== TPCN1 (Two pore channel protein 1), Homo sapiens [Q9ULQ1] ==

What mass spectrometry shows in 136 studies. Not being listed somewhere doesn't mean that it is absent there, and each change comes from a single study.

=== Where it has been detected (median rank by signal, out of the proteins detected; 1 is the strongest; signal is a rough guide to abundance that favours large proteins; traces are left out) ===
- choroid plexus organoids — rank 1900 of 6300 (1 study)
- temporal artery — rank 1700 of 4200 (1 study)
- HFFF-TERT fibroblasts (Homo sapiens with Human betaherpesvirus 5) — rank 2200 of 6200 (1 study)
- left ventricle myocardium — rank 1600 of 2700 (1 study)
- iris — rank 1700 of 2800 (1 study)
- Ramos cells — rank 2800 of 6800 (1 study)
- occipital artery — rank 2200 of 4200 (1 study)
- 3D bone model — rank 2100 of 3300 (1 study)
- thoracic aorta — rank 3000 of 6800 (1 study)
- proximal tubular epithelial cells — rank 3000 of 6400 (1 study)
- ARPE-19 cells — rank 3400 of 8300 (1 study)
- kidney tubulointerstitium — rank 3100 of 6800 (1 study)
- heart left ventricle — rank 3100 of 6800 (2 studies, 2900 to 3400)
- kidney cortex — rank 3000 of 6200 (1 study)
- MDA-MB-231-LM2 cells — rank 2900 of 5600 (1 study)
- A549 cells (Homo sapiens with Influenza A virus) — rank 3600 of 8600 (1 study)
- valve interstitial cells — rank 3500 of 7600 (1 study)
- HEL cells — rank 2900 of 5500 (1 study)
- SUM159PT cells — rank 3200 of 6400 (2 studies, 2000 to 4400)
- monocyte-derived macrophages — rank 3000 of 5700 (2 studies, 3000 to 3100)
- iPSC-derived macrophages — rank 3500 of 7200 (2 studies, 3100 to 3800)
- bile duct — rank 2900 of 4600 (1 study)
- macrophages — rank 2600 of 3900 (1 study)
- MCF10A cells — rank 3200 of 5600 (1 study)
- white matter — rank 3600 of 6900 (1 study)
- THP-1 macrophages — rank 3500 of 6300 (2 studies, 2600 to 4300)
- K562 cells — rank 3700 of 7300 (3 studies, 3400 to 4400)
- AsPC-1 cells — rank 3600 of 6700 (1 study)
- THP-1 cells — rank 3100 of 4800 (3 studies, 1800 to 4200)
- pleura — rank 3400 of 5500 (1 study)
- kidney — rank 3600 of 6400 (1 study)
- myocardium — rank 3500 of 6000 (1 study)
- DKFZ-BT66 cells — rank 3400 of 5700 (1 study)
- interventricular septum — rank 3400 of 5400 (1 study)
- MDA-MB-231 cells — rank 3900 of 7000 (6 studies, 3300 to 5000)
- OVCAR-3 cells — rank 4400 of 8700 (2 studies, 3200 to 5500)
- iPSC-derived astrocytes — rank 3900 of 6900 (2 studies, 3100 to 4700)
- cultured adipocytes — rank 3700 of 6000 (1 study)
- left atrium — rank 3500 of 5300 (1 study)
- SK-BR-3 cells — rank 3600 of 5600 (1 study)
- adrenal gland — rank 4000 of 6900 (2 studies, 3800 to 4200)
- placenta barrier model — rank 4100 of 7000 (1 study)
- iPSC-derived microglia — rank 4000 of 6700 (2 studies, 3900 to 4100)
- H441 cells — rank 4300 of 7700 (2 studies, 3800 to 4900)
- HFFF-TERT fibroblasts (Homo sapiens with human cytomegalovirus) — rank 3800 of 5800 (1 study)
- BT-474 cells — rank 3700 of 5600 (1 study)
- HCCLM3 cells — rank 3800 of 5800 (1 study)
- THP-1 macrophages (Homo sapiens with Vaccinia virus) — rank 4300 of 7200 (1 study)
- synovial membrane — rank 4200 of 7000 (1 study)
- left ventricle — rank 4000 of 6200 (3 studies, 3400 to 4300)
- low-grade serous ovarian carcinoma cell lines — rank 3800 of 5500 (1 study)
- NCI-H1568 cells — rank 4400 of 7200 (1 study)
- pancreatic tumor — rank 4600 of 7600 (1 study)
- A549 cells — rank 4400 of 7200 (3 studies, 4300 to 6500)
- A549 cells (Homo sapiens with Simian adenovirus Y25 with Severe acute respiratory syndrome coronavirus 2) — rank 4300 of 6400 (1 study)
- A549-ACE2 cells — rank 4300 of 6300 (1 study)
- SU.86.86 cells — rank 4900 of 7900 (1 study)
- pancreas — rank 4400 of 6400 (1 study)
- A549-ACE2 cells (Homo sapiens with Severe acute respiratory syndrome coronavirus 2) — rank 4300 of 6300 (1 study)
- patient-derived tumoroids — rank 4500 of 6600 (1 study)
- colon organoids — rank 4900 of 7400 (1 study)
- pancreatic neuroendocrine neoplasm — rank 4700 of 7000 (1 study)
- A-498 cells — rank 4900 of 7400 (1 study)
- Huh7 cells — rank 5700 of 9800 (3 studies, 4200 to 7300)
- PSN1 cells — rank 5500 of 8900 (1 study)
- HT-1080 cells — rank 5400 of 8900 (1 study)
- LM2 cells — rank 5100 of 7400 (1 study)
- kidney tubular epithelial cells — rank 5800 of 9200 (1 study)
- MD55A3 cells — rank 5300 of 7700 (1 study)
- D283 Med cells — rank 6500 of 9600 (1 study)
- SK-MEL-28 cells — rank 7000 of 11000 (1 study)
- Merkel cell carcinoma xenograft tumor (Homo sapiens with Mus musculus) — rank 7200 of 11000 (1 study)
- iPSC-derived cardiomyocytes — rank 7300 of 11000 (1 study)
- 1321N1 cells — rank 7500 of 11000 (1 study)

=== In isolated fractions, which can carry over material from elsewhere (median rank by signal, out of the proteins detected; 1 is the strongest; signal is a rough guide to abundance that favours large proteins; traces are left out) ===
- HFFF-TERT fibroblasts, cell surface — rank 430 of 1900 (2 studies, 310 to 540)
- ARPE-19 cells, early endosomes — rank 640 of 2600 (1 study)
- ARPE-19 cells, late endosomes — rank 650 of 2400 (1 study)
- A549 cells, late endosomes (Homo sapiens with Influenza A virus) — rank 1200 of 7200 (1 study)
- A549 cells, early endosomes (Homo sapiens with Influenza A virus) — rank 1600 of 7400 (1 study)

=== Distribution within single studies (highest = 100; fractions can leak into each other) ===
- biliary tract cancer cell lines 100, thyroid cancer cells 89, central nervous system cancer cell lines 86, liver cancer cell lines 78, down to bone cancer cell lines 28
- BT-549 cells 100, MCF7 cells 55, HCC1937 cells 54, HCC70 cells 51, down to LCC2 cells 30
- MDA-MB-231 cells 100, BT-549 cells 90, SUM185PE cells 63, MDA-MB-468 cells 59, down to HCC2157 cells 47
- MN-60 cells 100, 380 cells 85, Kasumi-10 cells 82, ALL-PO cells 81, down to Kasumi-9 cells 9
- fractions of HEK293T cells: REEP5-positive ER membrane vesicles 100, microsomes 40, whole 19

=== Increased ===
- 6 Gy irradiation (48 h) vs untreated, in PBRM1 knockout cells [human 1BR3-hTERT immortalized fibroblasts]: 3.1x (n=2)
- CR-1-31-B (10 nM, 36 h) vs DMSO [human A375 melanoma cells]: 1.7x (n=4)
- bleomycin (60 ug/mL, 72 h) vs DMSO control [human A549 lung adenocarcinoma cells]: 2x (n=5)
- FBL knockdown vs scrambled control, 48 h [cultured human cells]: 1.4x (n=3)
- FBL knockdown vs scrambled control, 96 h [cultured human cells]: 1.4x (n=3)
- conversion into adipocyte-like cells vs non-converted fibroblasts [normal human dermal fibroblasts cultured in vitro]: quantified only in Adipocyte-like (n=6)
- 14 days on 2D polystyrene vs day 0 [CD34-positive hematopoietic stem cells from mobilized peripheral blood of healthy donors, expanded in vitro]: 3.7x (n=4)
- 14 days on 3D PDMS scaffolds vs day 0 [CD34-positive hematopoietic stem cells from mobilized peripheral blood of healthy donors, expanded in vitro]: 2.9x (n=4)
- MG132 (from 2 h after infection) vs no MG132, in vaccinia virus infection at 12 h [human HFFF-TERT fibroblasts]: 1.4x (n=3)
- vaccinia virus infection (18 h) vs mock [human HFFF-TERT fibroblasts, cell-surface glycoprotein enrichment]: 1.5x (n=2)
- 10 µM DUBTAC A1 (48 h) vs DMSO [human Huh7 cells]: 3.1x (n=3)
- replicative senescent vs proliferative, both ATP-supplemented [NP-40-insoluble fraction of human IMR90 lung fibroblasts]: 2.1x (n=4)
- replicative senescent vs proliferative [NP-40-soluble fraction of human IMR90 lung fibroblasts]: 1.7x (n=4)
- replicative senescent vs proliferative, both ATP-supplemented [NP-40-soluble fraction of human IMR90 lung fibroblasts]: 1.7x (n=4)
- replicative senescent vs proliferative [total lysate of human IMR90 lung fibroblasts]: 1.8x (n=4)
- replicative senescence vs proliferative cells [human IMR90 lung fibroblasts]: 2.1x (n=4)
- replicative senescence vs proliferative [human IMR90 lung fibroblasts]: 1.5x (n=4)
- replicative senescence vs proliferative, both treated with 8 uM Bortezomib for 4 h [human IMR90 lung fibroblasts]: 1.6x (n=4)
- induced hepatocytes vs iPSCs, both control [induced hepatocytes differentiated from human iPSCs in culture vs human induced pluripotent stem cells]: 7.6x (n=5)
- day 17 of differentiation vs day 0 [human induced pluripotent stem cells differentiated into keratinocytes in culture]: 2x (n=5)
- day 13 of differentiation vs day 0 iPSCs [human Ff-I01 iPSCs differentiated into hepatocyte-like cells in 2D culture]: 1.8x (n=3)
- ATP6V1E1 knockdown vs non-targeting control [lysosomes isolated by Lyso-IP from human K562 CRISPRi cells (total lysosomal extract)]: 1.6x (n=3)
- differentiation day 1 (24 h) vs proliferating myoblasts (day -1) [immortalized human KM155C25 skeletal muscle satellite cells]: 1.4x (n=3)
- differentiation day 2 (48 h) vs proliferating myoblasts (day -1) [immortalized human KM155C25 skeletal muscle satellite cells]: 2x (n=3)
- differentiation day 3 (72 h) vs proliferating myoblasts (day -1) [immortalized human KM155C25 skeletal muscle satellite cells]: 2.2x (n=3)
- differentiation day 4 (96 h) vs proliferating myoblasts (day -1) [immortalized human KM155C25 skeletal muscle satellite cells]: 2.2x (n=3)
- hepatocellular carcinoma tumor vs adjacent non-tumor tissue [liver tissue from patients with hepatocellular carcinoma]: 1.7x (n=124)
- CL1-5 cell line vs CL1-0 cell line [membrane proteins from human lung adenocarcinoma cell lines]: 1.7x (n=3)
- palbociclib (7 days) vs DMSO, in serum-containing medium [human MDA-MB-231 breast cancer cells]: 1.5x (n=2)
- palbociclib (7 days) vs DMSO, serum-free medium for the last 24 h [human MDA-MB-231 breast cancer cells]: 1.4x (n=3)
- M2c (M-CSF, then IL-10) vs M1 (GM-CSF, then LPS and IFN-γ) [primary human monocyte-derived macrophages differentiated in vitro from blood CD14+ monocytes]: quantified only in M2c (n=4)
- IGF1 supplementation vs none, day 9 of differentiation [primary human myotubes differentiated in culture from skeletal muscle myoblasts in serum-free medium]: 3.5x (n=4)
- HFrEF with right ventricular dysfunction vs non-failing donor hearts [right ventricular myocardium of human hearts]: 1.7x (n=10)
- PMA-differentiated M0 macrophages vs undifferentiated THP-1 monocytes [PMA-differentiated human THP-1 macrophages vs human THP-1 cells]: 2.2x (n=3)
- temozolomide for 3 days vs untreated [human U251 glioblastoma cells under continuous temozolomide treatment]: 1.6x (n=5)
- temozolomide for 6 days vs untreated [human U251 glioblastoma cells under continuous temozolomide treatment]: 2.1x (n=5)
- temozolomide for 10 days vs untreated [human U251 glioblastoma cells under continuous temozolomide treatment]: 1.7x (n=5)

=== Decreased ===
- WEHI-092 (10 µM, 6 h) vs DMSO [human DLD-1 colorectal cancer cells]: 1.9x (n=5)
- WEHI-092 (6 h) vs DMSO [human DLD-1 colorectal adenocarcinoma cells]: 1.9x (n=5)
- TGFB1 (10 ng/mL, 48 h) vs untreated [human HCCLM3 hepatocellular carcinoma cells]: 1.6x (n=3)
- MLN4924 (2 µM, 24 h) vs DMSO [human HEK293T cells]: 1.5x (n=3)
- MARCHF6 knockout vs non-targeting control [human HEK293T cells]: 1.6x (n=3)
- NCGC-6782 (1 µM, 24 h) vs DMSO [human HT-1080 cells]: 2.7x (n=4)
- iPSC 201B7 vs parental dermal fibroblasts [human induced pluripotent stem cells 201B7 vs human dermal fibroblasts HDF1388 in culture]: 5.2x (n=3)
- day 7 of neuronal differentiation vs undifferentiated iPSCs [human KOLF2.1J iPSCs differentiated into neurons in culture]: 2.7x (n=5)
- day 14 of neuronal differentiation vs undifferentiated iPSCs [human KOLF2.1J iPSCs differentiated into neurons in culture]: quantified only in day 0 (n=5)
- day 4 of differentiation vs day 0 iPSCs [human Ff-I01 iPSCs differentiated into hepatocyte-like cells in 2D culture]: 1.9x (n=2)
- day 7 of differentiation vs day 0 iPSCs [human Ff-I01 iPSCs differentiated into hepatocyte-like cells in 2D culture]: 2.4x (n=3)
- CDS2 knockout vs control sgRNA [human K562 leukemia cells]: 2.1x (n=4)
- M1 macrophages vs monocytes [monocyte-derived myeloid cells from healthy human blood donors vs monocytes from healthy human blood donors]: 2.4x (n=3)
- M1 polarization (LPS + IFN-gamma) vs M2 polarization (IL-4 + IL-13) [in vitro polarized macrophages derived from blood monocytes of healthy donors]: 3.1x (n=3)
- JNJ-64619178 plus indisulam (96 h) vs DMSO [human PSN1 pancreatic cancer cells]: 2.1x (n=8)
- rosiglitazone vs DMSO (8 days) [in vitro differentiated human SGBS adipocytes]: 1.9x (n=3)
- 10 µM TBBPS vs DMSO (8 days) [in vitro differentiated human SGBS adipocytes]: 2.3x (n=4)
- 40 nM bis-HTE-dd-cGAMP for 18 h vs untreated [human THP-1 monocytic cells]: 1.5x (n=4)

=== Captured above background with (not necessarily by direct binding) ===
- HA-SARS-CoV ORF6 pull-down vs control pull-down [anti-HA pull-downs from human A549 cells expressing HA-tagged viral proteins]: quantified only in SARS ORF6 (n=4)
- CD47 pull-down vs control vector [anti-HA pull-downs from human glioblastoma cells]: quantified only in CD47 full length (n=3)
- FLAG-ACAD11 pull-down vs empty vector control pull-down [anti-FLAG pull-downs from human HEK293 cells]: 2.3x (n=5)
- APEX2-ULK1 vs APEX2 alone, both with non-targeting siRNA [APEX2 proximity-labelling streptavidin pull-downs from human HEK293 Flp-In T-REx cells]: quantified only in APEX2-ULK1, control siRNA (n=3)
- late endosome/lysosome APEX2 (LAMTOR1) vs cytosolic APEX2 (NES) [streptavidin pull-downs of APEX2-biotinylated proteins from human HEK293T cells]: 3.4x (n=3)
- galectin-9 IP vs isotype IgG IP [anti-galectin-9 immunoprecipitates from human monocyte-derived dendritic cells vs anti-IgG isotype control immunoprecipitates from human monocyte-derived dendritic cells]: quantified only in Gal9 IP (n=3)

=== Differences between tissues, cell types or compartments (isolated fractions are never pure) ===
- isolated cerebral vessels vs bulk cortical tissue [cortical brain tissue of healthy adult humans]: 11x higher (n=4)

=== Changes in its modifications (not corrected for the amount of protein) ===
- K92 ubiquitylation (GlyGly on lysine) (Q9ULQ1): atrial fibrillation vs sinus rhythm [left atrial appendage tissue of patients undergoing cardiac valve surgery]: 2.1x higher (n=3)
- S766 phosphorylation (Q9ULQ1): PIM3 overexpression vs control [human liver cancer cells]: 2.7x higher (n=3)
- S795 phosphorylation (Q9ULQ1): RICTOR shRNA vs scrambled shRNA, both not irradiated [human ACHN kidney cancer cells with RICTOR shRNA vs human ACHN kidney cancer cells with scrambled shRNA]: 5.5x lower (n=4)
- S795 phosphorylation (Q9ULQ1): CRP-XL (10 µg/ml, 5 min) vs resting [washed blood platelets from healthy adult volunteers]: 1.7x higher (n=5)
- S795 phosphorylation (Q9ULQ1): 10% serum (10 min) vs untreated [human cardiac myocytes (HCM) in culture]: 5x higher (n=4)
- S795 phosphorylation (Q9ULQ1): 10% serum (10 min) vs untreated [human ML-1 cells]: 7.1x higher (n=4)